## TCDM_09015 T-complex protein 1 subunit delta, Trypanosoma cruzi

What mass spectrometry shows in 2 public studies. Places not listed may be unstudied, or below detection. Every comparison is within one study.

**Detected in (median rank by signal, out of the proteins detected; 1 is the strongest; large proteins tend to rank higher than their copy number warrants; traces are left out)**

cultured cells	no. 86 of 3400 (2 studies, 79 to 93)
cultured cells (Trypanosoma cruzi with Rattus norvegicus)	no. 150 of 3100 (1 study)

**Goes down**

metacyclic trypomastigotes vs epimastigotes, in Trypanosoma cruzi Sylvio X10 metacyclic trypomastigotes purified from culture vs Trypanosoma cruzi Sylvio X10 epimastigotes from axenic culture: 1.6-fold (n=4)
amastigotes vs epimastigotes, in Trypanosoma cruzi Sylvio X10 amastigotes purified from infected H9-C2 cardiomyocyte cultures vs Trypanosoma cruzi Sylvio X10 epimastigotes from axenic culture: 1.4-fold (n=4)